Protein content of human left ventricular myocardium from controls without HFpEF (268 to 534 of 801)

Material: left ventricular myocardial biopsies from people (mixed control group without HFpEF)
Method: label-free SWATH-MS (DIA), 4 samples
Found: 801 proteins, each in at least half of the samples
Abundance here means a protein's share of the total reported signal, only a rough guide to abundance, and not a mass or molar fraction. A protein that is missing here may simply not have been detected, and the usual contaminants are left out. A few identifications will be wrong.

PACSIN3 [Q9UKS6]; 0.028%
CYB5A [P00167]; 0.028%
Immunoglobulin gamma-1 heavy chain (P0DOX5); 0.027%
TPD52L2 [O43399]; 0.027%
ST13 [P50502]; 0.027%
TPT1 [P13693]; 0.027%
PDLIM3 [Q53GG5]; 0.026%
CDH2 [P19022]; 0.026%
NDUFV1 [P49821]; 0.026%
S100A8 [P05109]; 0.026%
TIMM8A [O60220]; 0.026%
PDIA3 [P30101]; 0.026%
DUSP3 [P51452]; 0.026%
ACOT13 [Q9NPJ3]; 0.025%
PPIB [P23284]; 0.025%
CAVIN2 [O95810]; 0.025%
TUBB4B [P68371]; 0.025%
LETM1 [O95202]; 0.024%
SERPING1 [P05155]; 0.024%
NDUFA6 [P56556]; 0.024%
GSTM2 [P28161]; 0.023%
EEF1B2 [P24534]; 0.023%
VAT1 [Q99536]; 0.023%
SERPINC1 [P01008]; 0.023%
VDAC3 [Q9Y277]; 0.023%
SLC25A3 [Q00325]; 0.023%
LAMA2 [P24043]; 0.023%
COQ7 [Q99807]; 0.023%
AZGP1 [P25311]; 0.022%
MTX2 [O75431]; 0.022%
NDUFA10 [O95299]; 0.022%
FXN [Q16595]; 0.022%
UBE2V1 [Q13404]; 0.022%
HSPB2 [Q16082]; 0.022%
CISD1 [Q9NZ45]; 0.022%
PGAM1 [P18669]; 0.022%
S100A10 [P60903]; 0.021%
RHOA [P61586]; 0.021%
VTN [P04004]; 0.021%
HRC [P23327]; 0.021%
ANXA6 [P08133]; 0.021%
FLNC [Q14315]; 0.021%
PRELP [P51888]; 0.021%
NDUFS5 [O43920]; 0.021%
DAG1 [Q14118]; 0.02%
MYBPC3 [Q14896]; 0.02%
NUTF2 [P61970]; 0.02%
ORM2 [P19652]; 0.02%
TINAGL1 [Q9GZM7]; 0.02%
NFU1 [Q9UMS0]; 0.019%
CRYM [Q14894]; 0.019%
PKM [P14618]; 0.019%
RMDN1 [Q96DB5]; 0.019%
BANF1 [O75531]; 0.019%
NDUFS7 [O75251]; 0.019%
LAMB1 [P07942]; 0.019%
ANXA1 [P04083]; 0.019%
RAN [P62826]; 0.019%
TFAM [Q00059]; 0.018%
JUP [P14923]; 0.018%
AHNAK [Q09666]; 0.018%
AIFM1 [O95831]; 0.018%
GPNMB [Q14956]; 0.018%
ADPRHL1 [Q8NDY3]; 0.018%
TAGLN2 [P37802]; 0.018%
CALU [O43852]; 0.018%
SKP1 [P63208]; 0.018%
APOA2 [P02652]; 0.018%
SPR [P35270]; 0.017%
RPS12 [P25398]; 0.017%
F2 [P00734]; 0.017%
KNG1 [P01042]; 0.017%
NNT [Q13423]; 0.017%
PPA2 [Q9H2U2]; 0.017%
ACP1 [P24666]; 0.017%
MYL11 [Q96A32]; 0.016%
MCAM [P43121]; 0.016%
HLA-C [P10321]; 0.016%
PDLIM1 [O00151]; 0.016%
RPS13 [P62277]; 0.016%
SPTAN1 [Q13813]; 0.016%
NDUFS2 [O75306]; 0.016%
HAGH [Q16775]; 0.015%
EEF1A2 [Q05639]; 0.015%
TXN2 [Q99757]; 0.015%
SRI [P30626]; 0.015%
SDHA [P31040]; 0.015%
RPLP0 [P05388]; 0.014%
HSPG2 [P98160]; 0.014%
PRKAR1A [P10644]; 0.014%
TUBA8 [Q9NY65]; 0.014%
PTGDS [P41222]; 0.014%
FKBP1A [P62942]; 0.014%
AFG3L2 [Q9Y4W6]; 0.014%
OCIAD1 [Q9NX40]; 0.014%
NDUFC2 [O95298]; 0.013%
ATP5PB [P24539]; 0.013%
TALDO1 [P37837]; 0.013%
EIF5A [P63241]; 0.013%
CYB5R1 [Q9UHQ9]; 0.013%
VCP [P55072]; 0.013%
FTL [P02792]; 0.013%
EHD2 [Q9NZN4]; 0.013%
NID1 [P14543]; 0.013%
CTNNA1 [P35221]; 0.013%
NAPA [P54920]; 0.013%
PKP2 [Q99959]; 0.013%
PCBP1 [Q15365]; 0.013%
GLRX5 [Q86SX6]; 0.012%
RDH13 [Q8NBN7]; 0.012%
ACTB [P60709]; 0.012%
ACADSB [P45954]; 0.012%
CLIC4 [Q9Y696]; 0.012%
DDAH2 [O95865]; 0.012%
AAMDC [Q9H7C9]; 0.012%
APOC3 [P02656]; 0.012%
YWHAB [P31946]; 0.012%
AMBP [P02760]; 0.012%
NME2 [P22392]; 0.012%
CSTB [P04080]; 0.012%
S100A11 [P31949]; 0.012%
AHSG [P02765]; 0.012%
CAV1 [Q03135]; 0.012%
PLEC [Q15149]; 0.012%
GRPEL1 [Q9HAV7]; 0.011%
NES [P48681]; 0.011%
MYL7 [Q01449]; 0.011%
TPM3 [P06753]; 0.011%
NDUFA9 [Q16795]; 0.011%
ARHGDIA [P52565]; 0.011%
NDUFA7 [O95182]; 0.011%
ATP5MF [P56134]; 0.011%
ERP29 [P30040]; 0.011%
APOH [P02749]; 0.011%
HSBP1 [O75506]; 0.01%
NDUFB3 [O43676]; 0.01%
SYNM [O15061]; 0.01%
GPX4 [P36969]; 0.01%
C3 [P01024]; 0.01%
COQ8A [Q8NI60]; 0.01%
PPP2R1A [P30153]; 0.0098%
ITGA7 [Q13683]; 0.0097%
CAVIN4 [Q5BKX8]; 0.0097%
GNG7 [O60262]; 0.0097%
ISCA2 [Q86U28]; 0.0096%
CAPZB [P47756]; 0.0095%
CAST [P20810]; 0.0095%
BDH1 [Q02338]; 0.0094%
LDHD [Q86WU2]; 0.0094%
ANP32E [Q9BTT0]; 0.0094%
PFDN5 [Q99471]; 0.0094%
RPS7 [P62081]; 0.0093%
LYZ [P61626]; 0.0092%
ACOT2 [P49753]; 0.0092%
RTRAF [Q9Y224]; 0.0091%
MYH2 [Q9UKX2]; 0.009%
PGM1 [P36871]; 0.009%
STIP1 [P31948]; 0.0089%
NIPSNAP2 [O75323]; 0.0089%
ALDH4A1 [P30038]; 0.0089%
CDC42 [P60953]; 0.0088%
EEF1A1 [P68104]; 0.0088%
HNRNPK [P61978]; 0.0087%
IGHG4 [P01861]; 0.0087%
ALDH7A1 [P49419]; 0.0086%
LAMB2 [P55268]; 0.0086%
SGTA [O43765]; 0.0086%
S100A6 [P06703]; 0.0085%
TUBB6 [Q9BUF5]; 0.0085%
RPS18 [P62269]; 0.0085%
LYRM7 [Q5U5X0]; 0.0084%
SORBS1 [Q9BX66]; 0.0084%
CCT8 [P50990]; 0.0082%
PSME2 [Q9UL46]; 0.0082%
EZR [P15311]; 0.0082%
GLUD1 [P00367]; 0.0081%
RPS3 [P23396]; 0.0081%
IGHM [P01871]; 0.0079%
PPP1R7 [Q15435]; 0.0078%
ABLIM1 [O14639]; 0.0077%
PPA1 [Q15181]; 0.0077%
QDPR [P09417]; 0.0077%
HNRNPM [P52272]; 0.0075%
CFH [P08603]; 0.0075%
TBCA [O75347]; 0.0075%
FN1 [P02751]; 0.0075%
APRT [P07741]; 0.0074%
APOA4 [P06727]; 0.0074%
RPL18 [Q07020]; 0.0073%
SOD3 [P08294]; 0.0073%
TGM2 [P21980]; 0.0072%
CBR1 [P16152]; 0.0071%
CTSG [P08311]; 0.0071%
RAB7A [P51149]; 0.0071%
EHD4 [Q9H223]; 0.007%
HNRNPD [Q14103]; 0.0069%
ANXA4 [P09525]; 0.0069%
ANXA3 [P12429]; 0.0069%
LTF [P02788]; 0.0068%
DSP [P15924]; 0.0068%
LAP3 [P28838]; 0.0067%
LDHA [P00338]; 0.0067%
NAP1L4 [Q99733]; 0.0067%
MYO1C [O00159]; 0.0066%
OPA1 [O60313]; 0.0066%
NDRG2 [Q9UN36]; 0.0066%
TPM4 [P67936]; 0.0065%
BSG [P35613]; 0.0065%
NPM1 [P06748]; 0.0064%
CYB5R3 [P00387]; 0.0064%
ITIH4 [Q14624]; 0.0064%
SLC4A1 [P02730]; 0.0062%
MAP4 [P27816]; 0.0061%
RPS4X [P62701]; 0.0061%
COL6A3 [P12111]; 0.0059%
PSMA7 [O14818]; 0.0059%
EHD1 [Q9H4M9]; 0.0059%
GSN [P06396]; 0.0059%
CD99 [P14209]; 0.0059%
APOE [P02649]; 0.0059%
PFDN2 [Q9UHV9]; 0.0058%
LMNB2 [Q03252]; 0.0058%
ACADS [P16219]; 0.0057%
DCXR [Q7Z4W1]; 0.0057%
PSMA1 [P25786]; 0.0056%
APOC1 [P02654]; 0.0054%
RAD23B [P54727]; 0.0054%
CANX [P27824]; 0.0053%
TUBB [P07437]; 0.0053%
AKR7A2 [O43488]; 0.0053%
MYOM1 [P52179]; 0.0053%
TXNDC5 [Q8NBS9]; 0.005%
GDI2 [P50395]; 0.005%
CDC37 [Q16543]; 0.005%
ARHGDIB [P52566]; 0.005%
PLG [P00747]; 0.0049%
HINT1 [P49773]; 0.0049%
DDT [P30046]; 0.0049%
HSP90AB1 [P08238]; 0.0049%
AGT [P01019]; 0.0048%
RPS16 [P62249]; 0.0048%
PRXL2A [Q9BRX8]; 0.0048%
CD36 [P16671]; 0.0048%
PSMA5 [P28066]; 0.0047%
ACTG1 [P63261]; 0.0047%
IDH3B [O43837]; 0.0047%
CA2 [P00918]; 0.0047%
TOMM70 [O94826]; 0.0047%
DPYSL2 [Q16555]; 0.0046%
APOD [P05090]; 0.0046%
CMPK1 [P30085]; 0.0046%
TLN1 [Q9Y490]; 0.0046%
IGKV3D-20 [A0A0C4DH25]; 0.0046%
FKBP3 [Q00688]; 0.0046%
NDUFA4 [O00483]; 0.0045%
MYOM2 [P54296]; 0.0045%
IDH1 [O75874]; 0.0045%
KRT8 [P05787]; 0.0045%
ADH1B [P00325]; 0.0044%
VCAN [P13611]; 0.0044%
PARVA [Q9NVD7]; 0.0044%
COL18A1 [P39060]; 0.0044%
NDUFA11 [Q86Y39]; 0.0044%
EIF1 [P41567]; 0.0043%
CALR [P27797]; 0.0043%
CRYZ [Q08257]; 0.0043%
CFB [P00751]; 0.0043%